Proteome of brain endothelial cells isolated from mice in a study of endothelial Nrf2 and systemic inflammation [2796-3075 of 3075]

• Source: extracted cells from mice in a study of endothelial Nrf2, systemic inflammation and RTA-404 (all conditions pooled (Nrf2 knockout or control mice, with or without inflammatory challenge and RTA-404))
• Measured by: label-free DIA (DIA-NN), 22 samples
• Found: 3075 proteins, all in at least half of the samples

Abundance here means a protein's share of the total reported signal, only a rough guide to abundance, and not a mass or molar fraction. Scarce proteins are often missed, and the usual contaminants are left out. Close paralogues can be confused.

| gene | share (ppm) |
| --- | --- |
| Wars2 | 6.2 |
| Rsf1 | 6.2 |
| Keap1 | 6.2 |
| Col4a2 | 6.1 |
| Ilvbl | 6.1 |
| Slc19a3 | 6.1 |
| Hspa14 | 6.1 |
| Gnpda1 | 6.1 |
| Ppm1b | 6.1 |
| Foxk1 | 6.1 |
| Kmt2a | 6.1 |
| Ctdp1 | 6.1 |
| Fbxo38 | 6 |
| Gatad2a | 6 |
| Golph3 | 6 |
| Sgms1 | 6 |
| Qrich1 | 6 |
| Cfap20 | 6 |
| Ccdc51 | 6 |
| Serinc1 | 6 |
| Washc4 | 5.9 |
| Reps1 | 5.9 |
| Nifk | 5.9 |
| Ecpas | 5.9 |
| Mrpl19 | 5.9 |
| Ralgapa1 | 5.9 |
| Eif2b1 | 5.9 |
| Nemf | 5.9 |
| Sepsecs | 5.9 |
| Snrnp40 | 5.8 |
| Zcchc8 | 5.8 |
| Gtf3c1 | 5.8 |
| Copz1 | 5.7 |
| Ncstn | 5.7 |
| Ngly1 | 5.7 |
| Tmx4 | 5.7 |
| Phip | 5.7 |
| Pfdn1 | 5.6 |
| Chd8 | 5.6 |
| Zfr | 5.6 |
| Ndc1 | 5.6 |
| Tmem214 | 5.6 |
| Nelfcd | 5.6 |
| Patl1 | 5.6 |
| Rgs3 | 5.6 |
| Mocs1 | 5.6 |
| Arid1a | 5.6 |
| Ppp2r5c | 5.5 |
| Rab4b | 5.5 |
| Timm21 | 5.5 |
| Pfn2 | 5.5 |
| Helz2 | 5.4 |
| Nars2 | 5.4 |
| Nkd1 | 5.4 |
| Smtn | 5.4 |
| Mycbp2 | 5.4 |
| Ctdnep1 | 5.4 |
| Usp6nl | 5.3 |
| RtcA | 5.3 |
| Dglucy | 5.3 |
| Armc1 | 5.3 |
| Stx5 | 5.3 |
| Ctc1 | 5.3 |
| Ikbkb | 5.2 |
| Naprt | 5.2 |
| Tpd52l1 | 5.2 |
| Kcnj10 | 5.2 |
| Rars2 | 5.2 |
| Cul2 | 5.1 |
| Ubqln4 | 5.1 |
| Kctd10 | 5.1 |
| Ltn1 | 5.1 |
| Naa10 | 5.1 |
| Luc7l | 5.1 |
| Exosc2 | 5.1 |
| Ces1c | 5.1 |
| Mphosph6 | 5.1 |
| Akt1 | 5.1 |
| Acad11 | 5.1 |
| Mms19 | 5 |
| Pcnt | 5 |
| Xrcc6 | 5 |
| Dhx38 | 5 |
| Me2 | 4.9 |
| Dnttip2 | 4.9 |
| Zdhhc17 | 4.9 |
| Atg16l1 | 4.9 |
| Wiz | 4.9 |
| Trappc11 | 4.9 |
| Fbxw11 | 4.9 |
| Pik3r1 | 4.9 |
| Men1 | 4.8 |
| Adipoq | 4.8 |
| Ccs | 4.8 |
| Pnpt1 | 4.8 |
| Shroom1 | 4.8 |
| Gpn1 | 4.8 |
| Abcf3 | 4.8 |
| Birc6 | 4.7 |
| Gnpda2 | 4.7 |
| Pcif1 | 4.7 |
| Nrm | 4.7 |
| Unc13b | 4.7 |
| Pdcd6 | 4.7 |
| Fkbp10 | 4.6 |
| Pqbp1 | 4.6 |
| Cdc16 | 4.6 |
| Phgdh | 4.6 |
| Icam1 | 4.6 |
| Zc3h7b | 4.5 |
| Glipr2 | 4.5 |
| Zmym4 | 4.5 |
| Crocc2 | 4.5 |
| Dmap1 | 4.5 |
| Lpcat1 | 4.5 |
| Spryd7 | 4.5 |
| Prkd2 | 4.4 |
| Galnt2 | 4.4 |
| Brix1 | 4.4 |
| Dnajc2 | 4.4 |
| Csad | 4.4 |
| Pcyox1l | 4.4 |
| Cox7c | 4.3 |
| Plxnb2 | 4.3 |
| Larp4b | 4.3 |
| Wdr48 | 4.3 |
| Tmem19 | 4.3 |
| 9930111J21Rik1 | 4.3 |
| Ehmt1 | 4.3 |
| Gucy1b1 | 4.3 |
| Aftph | 4.3 |
| Gnl3l | 4.2 |
| Tbc1d10b | 4.2 |
| Rbm26 | 4.2 |
| Igfbp7 | 4.2 |
| Pdlim7 | 4.2 |
| Unc93b1 | 4.2 |
| Rbbp6 | 4.2 |
| Hhatl | 4.2 |
| Pdzd8 | 4.1 |
| Tsc2 | 4.1 |
| Csk | 4.1 |
| Tor1aip2 | 4.1 |
| Skic3 | 4.1 |
| Mfsd6 | 4 |
| Cops7a | 4 |
| Drg2 | 4 |
| Ptges2 | 4 |
| Med1 | 4 |
| Tbc1d5 | 3.9 |
| Arhgap5 | 3.9 |
| Adam9 | 3.9 |
| Vcpip1 | 3.9 |
| Smurf1 | 3.9 |
| Tbcd | 3.8 |
| Pum1 | 3.8 |
| Hsd17b8 | 3.8 |
| Trpv4 | 3.8 |
| Wwp2 | 3.8 |
| Igf2r | 3.8 |
| Cic | 3.8 |
| Sppl2a | 3.8 |
| Dido1 | 3.8 |
| Vta1 | 3.8 |
| Sh3tc1 | 3.8 |
| Casp8 | 3.7 |
| Eipr1 | 3.7 |
| Nqo1 | 3.6 |
| Bcr | 3.6 |
| Ppp1r13b | 3.6 |
| Akap9 | 3.6 |
| Kdm3b | 3.6 |
| Mtmr12 | 3.5 |
| Adam15 | 3.5 |
| Rwdd1 | 3.5 |
| Aamp | 3.5 |
| Brk1 | 3.5 |
| Sec63 | 3.4 |
| Camkv | 3.4 |
| Synpo | 3.4 |
| Cep170 | 3.4 |
| Cyp20a1 | 3.3 |
| Hexim1 | 3.3 |
| P3h1 | 3.3 |
| Pik3c3 | 3.3 |
| Ubxn7 | 3.3 |
| Il33 | 3.3 |
| Arfgef1 | 3.3 |
| Vps8 | 3.3 |
| Stim2 | 3.2 |
| Morf4l1 | 3.2 |
| Mpdz | 3.2 |
| Pxk | 3.2 |
| Adgrl4 | 3.2 |
| Lemd2 | 3.2 |
| Klf13 | 3.1 |
| Edil3 | 3.1 |
| Fcsk | 3.1 |
| Nat10 | 3.1 |
| Wdr13 | 3.1 |
| Srm | 3.1 |
| Mars1 | 3 |
| Ripk2 | 3 |
| Ints12 | 3 |
| Nelfa | 3 |
| Synj2bp | 3 |
| Mtif2 | 3 |
| Sqstm1 | 2.9 |
| Wwox | 2.9 |
| Pde8a | 2.9 |
| Surf4 | 2.8 |
| Eps8 | 2.8 |
| Stxbp6 | 2.8 |
| Habp4 | 2.8 |
| Smpd4 | 2.8 |
| B4galt4 | 2.8 |
| Ube2k | 2.8 |
| Naa15 | 2.7 |
| Prkch | 2.7 |
| Col6a3 | 2.7 |
| Ecsit | 2.6 |
| Ppp4r1 | 2.6 |
| Gm49486 | 2.6 |
| Eif2b3 | 2.6 |
| Nedd4l | 2.6 |
| Foxo1 | 2.6 |
| Usp19 | 2.5 |
| Cldn11 | 2.5 |
| Steep1 | 2.5 |
| Pgls | 2.5 |
| Pum3 | 2.5 |
| Gpalpp1 | 2.5 |
| Mrto4 | 2.5 |
| Amdhd2 | 2.5 |
| Gab1 | 2.5 |
| Atxn1l | 2.4 |
| Mob2 | 2.4 |
| Wdr11 | 2.4 |
| Q80WR5 | 2.4 |
| Map2k6 | 2.4 |
| Atxn2 | 2.3 |
| Rmdn1 | 2.3 |
| Klc2 | 2.3 |
| Nfix | 2.3 |
| Gsk3a | 2.2 |
| Rnf113a2 | 2.2 |
| Sumf2 | 2.2 |
| Coa7 | 2.1 |
| Csnk2a2 | 2.1 |
| Apod | 2 |
| Tmed3 | 2 |
| Cpsf6 | 2 |
| Golm1 | 1.9 |
| Cpsf2 | 1.9 |
| Lsm2 | 1.8 |
| Pik3cb | 1.8 |
| Pip5k1c | 1.8 |
| Fchsd2 | 1.7 |
| Lypla1 | 1.7 |
| Rpf2 | 1.7 |
| Ubr2 | 1.7 |
| Bod1l | 1.6 |
| Necap1 | 1.6 |
| Clip2 | 1.6 |
| Ankhd1 | 1.6 |
| Dhx36 | 1.6 |
| Terf2 | 1.6 |
| Dbn1 | 1.4 |
| Nudt16l1 | 1.4 |
| Zc3h13 | 1.3 |
| Anapc5 | 1.3 |
| Lancl2 | 1.3 |
| Thoc6 | 1.2 |
| Wdr76 | 1.2 |
| Dis3 | 1.2 |
| Larp1 | 1.1 |
| Dnajb12 | 0.96 |
| Sap130 | 0.88 |
| Skic8 | 0.82 |
| Sec13 | 0.74 |